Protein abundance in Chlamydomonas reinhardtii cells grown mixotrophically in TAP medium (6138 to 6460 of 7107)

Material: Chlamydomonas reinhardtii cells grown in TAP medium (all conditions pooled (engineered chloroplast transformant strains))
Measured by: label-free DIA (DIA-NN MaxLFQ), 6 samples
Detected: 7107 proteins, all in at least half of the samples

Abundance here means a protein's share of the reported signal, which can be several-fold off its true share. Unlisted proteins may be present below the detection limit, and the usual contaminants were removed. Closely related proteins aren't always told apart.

Aminoglycoside phosphotransferase domain-containing protein (CHLRE_07g342900v5): 2.7 ppm; Right handed beta helix domain-containing protein (CHLRE_01g019700v5): 2.7 ppm; Gamma tubulin complex component C-terminal domain-containing protein (CHLRE_02g143151v5): 2.7 ppm; Uncharacterized protein (CHLRE_16g648750v5): 2.7 ppm; Peptidyl-prolyl cis-trans isomerase (CHLRE_11g479850v5): 2.7 ppm; Phosphoglycerate kinase (CHLRE_07g354250v5): 2.7 ppm; glutathione gamma-glutamylcysteinyltransferase (CHLRE_07g319500v5): 2.7 ppm; E3 ubiquitin-protein ligase (CHLRE_02g089237v5): 2.7 ppm; F-box domain-containing protein (CHLRE_02g120350v5): 2.7 ppm; Uncharacterized protein (CHLRE_02g103700v5): 2.7 ppm; Flagellar associated protein (CHLRE_08g376250v5): 2.7 ppm; Fibronectin type-III domain-containing protein (CHLRE_13g590400v5): 2.7 ppm, detected in 5 of 6; Uncharacterized protein (CHLRE_10g424250v5): 2.7 ppm; Uncharacterized protein (CHLRE_12g548700v5): 2.7 ppm; F-box domain-containing protein (CHLRE_12g549002v5): 2.7 ppm; EF-hand domain-containing protein (CHLRE_14g609202v5): 2.7 ppm; Structural maintenance of chromosomes protein (CHLRE_10g445650v5): 2.7 ppm; Uncharacterized protein (CHLRE_14g620951v5): 2.7 ppm, detected in 5 of 6; HMA domain-containing protein (CHLRE_10g422201v5): 2.7 ppm; Uncharacterized protein (CHLRE_03g205428v5): 2.7 ppm; Uncharacterized protein (CHLRE_06g280450v5): 2.7 ppm.
Uncharacterized protein (CHLRE_16g691550v5): 2.7 ppm; Uncharacterized protein (CHLRE_03g159000v5): 2.7 ppm; Myb-like domain-containing protein (CHLRE_14g624600v5): 2.7 ppm; AB hydrolase-1 domain-containing protein (CHLRE_09g407300v5): 2.7 ppm; Uncharacterized protein (CHLRE_16g657979v5): 2.7 ppm; BRX domain-containing protein (CHLRE_16g691050v5): 2.7 ppm; RHYTHM OF CHLOROPLAST 55 (ROC55): 2.7 ppm; DUF676 domain-containing protein (CHLRE_14g615600v5): 2.7 ppm; Uncharacterized protein (CHLRE_16g648000v5): 2.7 ppm; Uncharacterized protein (CHLRE_02g146850v5): 2.7 ppm; Uncharacterized protein (CHLRE_02g094750v5): 2.7 ppm, detected in 5 of 6; Uncharacterized protein (CHLRE_15g643028v5): 2.7 ppm; Uncharacterized protein (CHLRE_12g483800v5): 2.7 ppm; Uncharacterized protein (CHLRE_03g187400v5): 2.7 ppm; Uncharacterized protein (CHLRE_01g020650v5): 2.7 ppm; GTPase Der (CHLRE_03g172250v5): 2.7 ppm; Uncharacterized protein (CHLRE_16g680342v5): 2.7 ppm; Uncharacterized protein (CHLRE_04g214850v5): 2.7 ppm; Aminotransferase-like plant mobile domain-containing protein (CHLRE_06g298850v5): 2.7 ppm; Protein kinase domain-containing protein (CHLRE_09g405900v5): 2.7 ppm; C2 domain-containing protein (CHLRE_10g450650v5): 2.7 ppm.
VTT domain-containing protein (CHLRE_16g690350v5): 2.7 ppm; Uncharacterized protein (CHLRE_12g495600v5): 2.7 ppm; non-specific serine/threonine protein kinase (CHLRE_09g396102v5): 2.7 ppm; 3'-5' exonuclease domain-containing protein (CHLRE_10g445150v5): 2.7 ppm; Uncharacterized protein (CHLRE_06g285100v5): 2.6 ppm; JmjC domain-containing protein (CHLRE_03g177007v5): 2.6 ppm; Uncharacterized protein (CHLRE_06g259750v5): 2.6 ppm; J domain-containing protein (CHLRE_12g486209v5): 2.6 ppm; Tbc2 translation factor, chloroplastic (CHLRE_13g603250v5): 2.6 ppm; Glycosyltransferase (CHLRE_07g313950v5): 2.6 ppm; Uncharacterized protein (CHLRE_03g161750v5): 2.6 ppm; Plastid lipid-associated protein/fibrillin conserved domain-containing protein (CHLRE_12g523750v5): 2.6 ppm; Uncharacterized protein (CHLRE_06g258350v5): 2.6 ppm; Uncharacterized protein (CHLRE_04g215550v5): 2.6 ppm; Uncharacterized protein (CHLRE_01g026950v5): 2.6 ppm, detected in 5 of 6; Flagellar associated protein (CHLRE_03g145387v5): 2.6 ppm; RNA helicase (CHLRE_03g171650v5): 2.6 ppm; 60S ribosome subunit biogenesis protein NIP7 homolog (CHLRE_12g528900v5): 2.6 ppm; Mitochondrial carrier protein (CHLRE_08g358570v5): 2.6 ppm, detected in 5 of 6; Phospholipid-transporting ATPase (CHLRE_16g656500v5): 2.6 ppm, detected in 5 of 6; Mitochondrial ribosomal protein S16 (CHLRE_10g429550v5): 2.6 ppm.
5-methylcytosine rRNA methyltransferase NSUN4 (CHLRE_13g602300v5): 2.6 ppm; DEAD box RNA helicase (CHLRE_16g683500v5): 2.6 ppm; Dynamin N-terminal domain-containing protein (CHLRE_06g278095v5): 2.6 ppm; Pseudouridine synthase RsuA/RluA-like domain-containing protein (CHLRE_07g323550v5): 2.6 ppm; TOG domain-containing protein (CHLRE_03g159550v5): 2.6 ppm; Clu domain-containing protein (CHLRE_10g430700v5): 2.6 ppm; Uncharacterized protein (CHLRE_09g411950v5): 2.6 ppm; AAA+ ATPase domain-containing protein (CHLRE_12g541300v5): 2.6 ppm; Uncharacterized protein (CHLRE_16g670900v5): 2.6 ppm; Uncharacterized protein (CHLRE_03g191250v5): 2.6 ppm, detected in 4 of 6; AMP-dependent synthetase/ligase domain-containing protein (CHLRE_17g726700v5): 2.6 ppm; Flagellar associated protein (CHLRE_01g043800v5): 2.6 ppm; Protein kinase domain-containing protein (CHLRE_02g142226v5): 2.6 ppm; Glycosyl transferase CAP10 domain-containing protein (CHLRE_08g361150v5): 2.6 ppm; Protein DETOXIFICATION (CHLRE_03g205850v5): 2.6 ppm; HMG box domain-containing protein (CHLRE_11g481050v5): 2.6 ppm; Serine protease (CHLRE_06g267750v5): 2.6 ppm; Transcription initiation factor IIE subunit alpha N-terminal domain-containing protein (CHLRE_11g481550v5): 2.6 ppm; Uncharacterized protein (CHLRE_12g558200v5): 2.6 ppm; Uncharacterized protein (CHLRE_13g573500v5): 2.6 ppm; Uncharacterized protein (CHLRE_06g301650v5): 2.6 ppm.
Uncharacterized protein (CHLRE_13g584600v5): 2.6 ppm; Glycolipid transfer protein domain-containing protein (CHLRE_12g519450v5): 2.6 ppm; Tubby C-terminal domain-containing protein (CHLRE_16g667450v5): 2.6 ppm, detected in 5 of 6; Arrestin C-terminal-like domain-containing protein (CHLRE_06g258400v5): 2.5 ppm; RAP domain-containing protein (CHLRE_17g734564v5): 2.5 ppm, detected in 4 of 6; Protein kinase domain-containing protein (CHLRE_12g534650v5): 2.5 ppm; Uncharacterized protein (CHLRE_13g591000v5): 2.5 ppm, detected in 5 of 6; EF-hand domain-containing protein (CHLRE_16g652400v5): 2.5 ppm; Condensin complex subunit 1 C-terminal domain-containing protein (CHLRE_05g241150v5): 2.5 ppm; Uncharacterized protein (CHLRE_07g333000v5): 2.5 ppm; Amidohydrolase-related domain-containing protein (CHLRE_16g679150v5): 2.5 ppm; Uncharacterized protein (CHLRE_03g197550v5): 2.5 ppm; Flagellar associated protein (CHLRE_08g367550v5): 2.5 ppm; Uncharacterized protein (CHLRE_07g322700v5): 2.5 ppm, detected in 5 of 6; non-specific serine/threonine protein kinase (snrk2.1): 2.5 ppm; Lon N-terminal domain-containing protein (CHLRE_08g377700v5): 2.5 ppm; Cleavage/polyadenylation specificity factor A subunit N-terminal domain-containing protein (CHLRE_04g219550v5): 2.5 ppm; FIST domain-containing protein (CHLRE_03g173950v5): 2.5 ppm; Mediator of RNA polymerase II transcription subunit 17 (CHLRE_04g228500v5): 2.5 ppm; F-box/LRR-repeat protein 15-like leucin rich repeat domain-containing protein (CHLRE_12g559050v5): 2.5 ppm; S1-like domain-containing protein (CHLRE_03g155800v5): 2.5 ppm.
UPF0020 domain-containing protein (CHLRE_08g359100v5): 2.5 ppm, detected in 5 of 6; Uncharacterized protein (CHLRE_08g373878v5): 2.5 ppm; AAA+ ATPase domain-containing protein (CHLRE_16g686950v5): 2.5 ppm; Inosine/uridine-preferring nucleoside hydrolase domain-containing protein (CHLRE_04g217500v5): 2.5 ppm; UBC core domain-containing protein (CHLRE_06g297650v5): 2.5 ppm; Flagellar associated protein (CHLRE_07g339500v5): 2.5 ppm; Minichromosome loss protein Mcl1 middle region domain-containing protein (CHLRE_06g298150v5): 2.5 ppm; SET domain-containing protein (CHLRE_01g017350v5): 2.5 ppm; Uncharacterized protein (CHLRE_06g250450v5): 2.5 ppm; C2 domain-containing protein (CHLRE_16g689950v5): 2.5 ppm; Uncharacterized protein (CHLRE_17g722350v5): 2.5 ppm, detected in 5 of 6; Thioredoxin-disulfide reductase (CHLRE_08g368400v5): 2.5 ppm; MYND-type domain-containing protein (CHLRE_02g093401v5): 2.5 ppm; Protein kinase domain-containing protein (CHLRE_17g734250v5): 2.5 ppm; Uncharacterized protein (CHLRE_08g385250v5): 2.5 ppm; Lon N-terminal domain-containing protein (CHLRE_09g397300v5): 2.5 ppm; TLC domain-containing protein (CHLRE_08g358531v5): 2.5 ppm; Pherophorin domain-containing protein (CHLRE_08g364151v5): 2.5 ppm; protein-serine/threonine phosphatase (CHLRE_04g232802v5): 2.5 ppm; PDEase domain-containing protein (CHLRE_12g499300v5): 2.5 ppm; BTB domain-containing protein (CHLRE_07g341952v5): 2.5 ppm.
Uncharacterized protein (CHLRE_09g406750v5): 2.5 ppm; AP2/ERF domain-containing protein (CHLRE_09g390957v5): 2.5 ppm; J domain-containing protein (CHLRE_11g467718v5): 2.4 ppm, detected in 5 of 6; Rotatin N-terminal domain-containing protein (CHLRE_01g024500v5): 2.4 ppm; Uncharacterized protein (CHLRE_03g187850v5): 2.4 ppm; Methyltransferase domain-containing protein (CHLRE_01g029000v5): 2.4 ppm, detected in 5 of 6; Uncharacterized protein (CHLRE_12g529050v5): 2.4 ppm; SBP-type domain-containing protein (CHLRE_02g104700v5): 2.4 ppm; Uncharacterized protein (CHLRE_13g588959v5): 2.4 ppm; Cytochrome b5 heme-binding domain-containing protein (CHLRE_03g148100v5): 2.4 ppm; Right handed beta helix domain-containing protein (CHLRE_04g223400v5): 2.4 ppm; RING-type E3 ubiquitin transferase (cysteine targeting) (CHLRE_17g698800v5): 2.4 ppm; Uncharacterized protein (CHLRE_08g385350v5): 2.4 ppm; Atg6 BARA domain-containing protein (CHLRE_01g020264v5): 2.4 ppm; RNA exonuclease 4 (CHLRE_11g480060v5): 2.4 ppm; Uncharacterized protein (CHLRE_14g631100v5): 2.4 ppm; Uncharacterized protein (CHLRE_17g734660v5): 2.4 ppm, detected in 5 of 6; RRM domain-containing protein (CHLRE_12g533300v5): 2.4 ppm; protein-serine/threonine phosphatase (CHLRE_01g041450v5): 2.4 ppm; Flagellar associated protein (CHLRE_06g280350v5): 2.4 ppm, detected in 5 of 6; UspA domain-containing protein (CHLRE_01g045500v5): 2.4 ppm.
Reverse transcriptase domain-containing protein (CHLRE_28g757747v5): 2.4 ppm; RING-type domain-containing protein (CHLRE_04g217100v5): 2.4 ppm; Uncharacterized protein (CHLRE_02g106500v5): 2.4 ppm; Cilium assembly protein DZIP1 N-terminal domain-containing protein (CHLRE_07g327300v5): 2.4 ppm; Protein kinase domain-containing protein (CHLRE_16g649000v5): 2.4 ppm; Uncharacterized protein (CHLRE_08g383950v5): 2.4 ppm; Uncharacterized protein (CHLRE_13g576200v5): 2.4 ppm; Uncharacterized protein (CHLRE_16g679250v5): 2.4 ppm; Uncharacterized protein (CHLRE_10g434700v5): 2.4 ppm; GPI-anchor transamidase (CHLRE_03g153800v5): 2.4 ppm; Uncharacterized protein (CHLRE_04g213350v5): 2.4 ppm; F-box domain-containing protein (CHLRE_12g502550v5): 2.4 ppm; ABC transporter domain-containing protein (CHLRE_07g313250v5): 2.4 ppm; FAD-binding PCMH-type domain-containing protein (CHLRE_13g567100v5): 2.4 ppm; Uncharacterized protein (CHLRE_06g257150v5): 2.4 ppm; PIH1D1/2/3 CS-like domain-containing protein (CHLRE_02g141646v5): 2.4 ppm; Uncharacterized protein (CHLRE_05g245350v5): 2.4 ppm; GATA-type domain-containing protein (CHLRE_06g266950v5): 2.4 ppm; Uncharacterized protein (CHLRE_03g197850v5): 2.4 ppm; Calponin-homology (CH) domain-containing protein (CHLRE_12g497250v5): 2.4 ppm; Uncharacterized protein (CHLRE_01g023850v5): 2.4 ppm.
Uncharacterized protein (CHLRE_13g604450v5): 2.3 ppm; Peptidase M11 gametolysin domain-containing protein (CHLRE_03g170850v5): 2.3 ppm; Leucine-rich repeat-containing N-terminal plant-type domain-containing protein (CHLRE_04g216050v5): 2.3 ppm; Pseudouridine synthase I TruA alpha/beta domain-containing protein (CHLRE_02g086050v5): 2.3 ppm; Aurora kinase (CHLRE_03g205950v5): 2.3 ppm; Radial spoke protein 17 (RSP17): 2.3 ppm, detected in 5 of 6; DUF155 domain-containing protein (CHLRE_02g087450v5): 2.3 ppm, detected in 5 of 6; Uncharacterized protein (CHLRE_06g303171v5): 2.3 ppm; Protein SirB1 N-terminal domain-containing protein (CHLRE_14g621850v5): 2.3 ppm; Uncharacterized protein (CHLRE_08g368750v5): 2.3 ppm; Thioesterase domain-containing protein (CHLRE_16g677250v5): 2.3 ppm; histone acetyltransferase (CHLRE_03g189650v5): 2.3 ppm; Cytoplasmic tRNA 2-thiolation protein 2 (CHLRE_01g043500v5): 2.3 ppm; Uncharacterized protein (CHLRE_03g153700v5): 2.3 ppm; Uncharacterized protein (CHLRE_13g573550v5): 2.3 ppm; Uncharacterized protein (CHLRE_15g636004v5): 2.3 ppm; Uncharacterized protein (CHLRE_09g399910v5): 2.3 ppm; Centromere protein J C-terminal domain-containing protein (CHLRE_06g303200v5): 2.3 ppm; Uncharacterized protein (CHLRE_16g690655v5): 2.3 ppm; non-specific serine/threonine protein kinase (CHLRE_01g038000v5): 2.3 ppm; Reverse transcriptase domain-containing protein (CHLRE_12g495955v5): 2.3 ppm, detected in 5 of 6.
Metallo-beta-lactamase domain-containing protein (CHLRE_12g492250v5): 2.3 ppm; Ribonuclease M5 C-terminal domain-containing protein (CHLRE_12g497101v5): 2.3 ppm; Uncharacterized protein (CETL): 2.3 ppm; Uncharacterized protein (CHLRE_06g284300v5): 2.3 ppm; Uncharacterized protein (CHLRE_03g166201v5): 2.3 ppm; Transcription factor IIIC 90kDa subunit N-terminal domain-containing protein (CHLRE_02g143587v5): 2.3 ppm; C2 domain-containing protein (CHLRE_16g660750v5): 2.3 ppm; Flagellar associated protein (CHLRE_06g297200v5): 2.3 ppm; Uncharacterized protein (CHLRE_02g091500v5): 2.3 ppm; Mitochondrial NADH:ubiquinone oxidoreductase 10 kDa subunit (CHLRE_13g571150v5): 2.3 ppm; Uncharacterized protein (CHLRE_12g534050v5): 2.3 ppm; Kinesin motor domain-containing protein (CHLRE_13g586500v5): 2.3 ppm; GTP 3',8-cyclase (CHLRE_13g602901v5): 2.3 ppm; MORN repeat-containing protein 3 (CHLRE_07g328350v5): 2.3 ppm, detected in 5 of 6; J domain-containing protein (CHLRE_10g445900v5): 2.3 ppm; Pep3/Vps18/deep orange beta-propeller domain-containing protein (CHLRE_07g328550v5): 2.3 ppm; DUF4485 domain-containing protein (CHLRE_15g641950v5): 2.3 ppm; Uncharacterized protein (CHLRE_11g468050v5): 2.3 ppm; Pre-rRNA-processing protein Ipi1 N-terminal domain-containing protein (CHLRE_10g442250v5): 2.3 ppm; Uncharacterized protein (CHLRE_03g153306v5): 2.3 ppm; Multiple C2 domain-containing protein (CHLRE_06g263650v5): 2.3 ppm.
Uncharacterized protein (CHLRE_05g247700v5): 2.3 ppm; Uncharacterized protein (CHLRE_09g408650v5): 2.3 ppm; TRP C-terminal domain-containing protein (CHLRE_06g305350v5): 2.3 ppm; Vacuolar sorting protein 39/Transforming growth factor beta receptor-associated domain-containing protein (CHLRE_17g709400v5): 2.3 ppm; PAS domain-containing protein (CHLRE_13g586700v5): 2.3 ppm, detected in 5 of 6; Flagellar associated protein (CHLRE_06g285900v5): 2.3 ppm; Uncharacterized protein (CHLRE_04g221800v5): 2.3 ppm; Uncharacterized protein (CHLRE_11g467950v5): 2.3 ppm; BZIP domain-containing protein (CHLRE_10g438850v5): 2.3 ppm; Uncharacterized protein (CHLRE_01g008051v5): 2.3 ppm; ADP-ribosylation factor-like protein 2 (CHLRE_01g005550v5): 2.3 ppm; Flagellar associated protein (CHLRE_03g191800v5): 2.3 ppm; Pherophorin domain-containing protein (CHLRE_16g680790v5): 2.3 ppm; O-fucosyltransferase family protein (CHLRE_01g034750v5): 2.3 ppm; CTLH domain-containing protein (CHLRE_08g382515v5): 2.2 ppm; Polymerase nucleotidyl transferase domain-containing protein (CHLRE_13g574200v5): 2.2 ppm; Uncharacterized protein (CHLRE_07g348100v5): 2.2 ppm; Uncharacterized protein (CHLRE_01g008600v5): 2.2 ppm; DUF1995 domain-containing protein (CHLRE_04g212500v5): 2.2 ppm; separase (CHLRE_01g029200v5): 2.2 ppm; F-box domain-containing protein (CHLRE_11g480350v5): 2.2 ppm.
von Hippel-Lindau disease tumour suppressor beta domain-containing protein (CHLRE_03g196500v5): 2.2 ppm; Cytochrome P450, CYP85 clan (CHLRE_10g426700v5): 2.2 ppm, detected in 5 of 6; Uncharacterized protein (CHLRE_08g362300v5): 2.2 ppm, detected in 5 of 6; Uncharacterized protein (CHLRE_03g151800v5): 2.2 ppm, detected in 5 of 6; Right handed beta helix domain-containing protein (CHLRE_10g434850v5): 2.2 ppm; Sulfatase N-terminal domain-containing protein (CHLRE_06g293800v5): 2.2 ppm; Uncharacterized protein (CHLRE_02g095128v5): 2.2 ppm; UBA domain-containing protein (CHLRE_13g578501v5): 2.2 ppm; Uncharacterized protein (CHLRE_06g251150v5): 2.2 ppm; Fe2OG dioxygenase domain-containing protein (CHLRE_01g014650v5): 2.2 ppm; Cyclin-like domain-containing protein (CHLRE_14g613900v5): 2.2 ppm; Large ribosomal subunit protein uL3m (CHLRE_01g022250v5): 2.2 ppm, detected in 5 of 6; ubiquitinyl hydrolase 1 (CHLRE_06g253459v5): 2.2 ppm; Uncharacterized protein (CHLRE_16g678300v5): 2.2 ppm; BTB domain-containing protein (CHLRE_02g101300v5): 2.2 ppm, detected in 5 of 6; F-box domain-containing protein (CHLRE_02g114001v5): 2.2 ppm; Uncharacterized protein (CHLRE_07g317450v5): 2.2 ppm; Uncharacterized protein (CHLRE_17g747547v5): 2.2 ppm; Uncharacterized protein (CHLRE_17g718550v5): 2.2 ppm, detected in 5 of 6; JmjC domain-containing protein (CHLRE_12g485950v5): 2.2 ppm; Cilia- and flagella-associated protein 157 (CHLRE_17g720800v5): 2.2 ppm.
diacylglycerol O-acyltransferase (CHLRE_01g045903v5): 2.2 ppm; RING-type E3 ubiquitin transferase (CHLRE_11g467624v5): 2.2 ppm; Lactation elevated 1 (CHLRE_08g360850v5): 2.2 ppm; Bromo domain-containing protein (CHLRE_02g078150v5): 2.2 ppm; Uncharacterized protein (CHLRE_16g683707v5): 2.2 ppm; Uncharacterized protein (CHLRE_12g530750v5): 2.2 ppm; RWD domain-containing protein (CHLRE_13g581801v5): 2.2 ppm; AAA+ ATPase domain-containing protein (CHLRE_17g716050v5): 2.2 ppm; MYND-type domain-containing protein (CHLRE_14g613700v5): 2.2 ppm; Uncharacterized protein (CHLRE_14g608900v5): 2.2 ppm, detected in 4 of 6; IQCH-like ATP-grasp domain-containing protein (CHLRE_10g440950v5): 2.2 ppm; Chlorophyllase (CHLRE_10g429650v5): 2.1 ppm, detected in 5 of 6; Uncharacterized protein (CHLRE_10g453750v5): 2.1 ppm; Uncharacterized protein (CHLRE_02g089750v5): 2.1 ppm; Uncharacterized protein (CHLRE_05g242856v5): 2.1 ppm; Uncharacterized protein (CHLRE_03g197250v5): 2.1 ppm; ADP-ribosyl cyclase/cyclic ADP-ribose hydrolase (CHLRE_01g049132v5): 2.1 ppm; Sulfatase N-terminal domain-containing protein (CHLRE_05g239750v5): 2.1 ppm; Uncharacterized protein (CHLRE_06g277150v5): 2.1 ppm; Fe2OG dioxygenase domain-containing protein (CHLRE_10g428000v5): 2.1 ppm; Dynein light chain roadblock (CHLRE_12g546400v5): 2.1 ppm.
PHD-type domain-containing protein (CHLRE_10g419350v5): 2.1 ppm; GATA-type domain-containing protein (CHLRE_06g266850v5): 2.1 ppm; ABC transporter domain-containing protein (CHLRE_12g527100v5): 2.1 ppm; J domain-containing protein (CHLRE_12g560400v5): 2.1 ppm; Ion transport domain-containing protein (CHLRE_09g390208v5): 2.1 ppm; Uncharacterized protein (CHLRE_01g055151v5): 2.1 ppm; Uncharacterized protein (CHLRE_10g438550v5): 2.1 ppm; 3'-5' exonuclease domain-containing protein (CHLRE_10g451300v5): 2.1 ppm; tRNA-splicing endonuclease subunit Sen54 N-terminal domain-containing protein (CHLRE_03g204750v5): 2.1 ppm; FHA domain-containing protein (CHLRE_01g023773v5): 2.1 ppm; Uncharacterized protein (CHLRE_12g484950v5): 2.1 ppm, detected in 4 of 6; Uncharacterized protein (CHLRE_03g146567v5): 2.1 ppm; PLAT domain-containing protein (CHLRE_03g166800v5): 2.1 ppm; Uncharacterized protein (CHLRE_06g271400v5): 2.1 ppm, detected in 4 of 6; SRCR domain-containing protein (CHLRE_15g641150v5): 2.1 ppm; ODAD1 central coiled coil region domain-containing protein (CHLRE_07g342850v5): 2.1 ppm; Flagellar associated protein (CHLRE_03g201200v5): 2.1 ppm; Uncharacterized protein (CHLRE_17g745847v5): 2.1 ppm, detected in 5 of 6; Anaphase-promoting complex subunit 2 (CHLRE_10g460532v5): 2.1 ppm; histidine kinase (CHLRE_13g571200v5): 2.1 ppm; ABC transporter domain-containing protein (CHLRE_01g029900v5): 2.1 ppm.
EF-hand domain-containing protein (CHLRE_01g055428v5): 2.1 ppm; SOUL heme-binding protein (CHLRE_11g467784v5): 2.1 ppm; Non-specific serine/threonine protein kinase (CHLRE_17g703750v5): 2.1 ppm; Histone-lysine N-methyltransferase, H3 lysine-79 specific (CHLRE_07g347850v5): 2.1 ppm; Nucleotide-diphospho-sugar transferase domain-containing protein (CHLRE_08g358569v5): 2.1 ppm, detected in 5 of 6; RAVE complex protein Rav1 C-terminal domain-containing protein (CHLRE_13g572732v5): 2.1 ppm; Aurora kinase (CHLRE_01g036250v5): 2 ppm; Uncharacterized protein (CHLRE_17g730250v5): 2 ppm; Uncharacterized protein (CHLRE_01g038550v5): 2 ppm, detected in 3 of 6; U-box domain-containing protein (CHLRE_12g549250v5): 2 ppm; AAA+ ATPase domain-containing protein (CHLRE_04g218900v5): 2 ppm, detected in 4 of 6; Uncharacterized protein (CHLRE_06g303450v5): 2 ppm; Radial spoke protein 14 (RSP14): 2 ppm; Chitinase (CHLRE_13g570700v5): 2 ppm; Methyl-accepting transducer domain-containing protein (CHLRE_13g606350v5): 2 ppm; Uncharacterized protein (CHLRE_05g244050v5): 2 ppm; Flagellar associated protein (CHLRE_02g095149v5): 2 ppm; Flagellar associated protein (CHLRE_01g048000v5): 2 ppm; Uncharacterized protein (CHLRE_15g643700v5): 2 ppm; AAA+ ATPase domain-containing protein (CHLRE_03g159350v5): 2 ppm; LysM domain-containing protein (CHLRE_14g631150v5): 2 ppm, detected in 5 of 6.
Uncharacterized protein (CHLRE_10g458950v5): 2 ppm; UspA domain-containing protein (CHLRE_03g188001v5): 2 ppm; Trafficking protein particle complex subunit 2-like protein (CHLRE_03g165650v5): 2 ppm; 3'-5' exonuclease domain-containing protein (CHLRE_03g145767v5): 2 ppm; Protein kinase domain-containing protein (CHLRE_10g462350v5): 2 ppm; Serine-threonine/tyrosine-protein kinase catalytic domain-containing protein (CHLRE_19g750997v5): 2 ppm; Dual-specificity RNA methyltransferase RlmN N-terminal domain-containing protein (CHLRE_05g238500v5): 2 ppm; J domain-containing protein (CHLRE_12g511650v5): 2 ppm.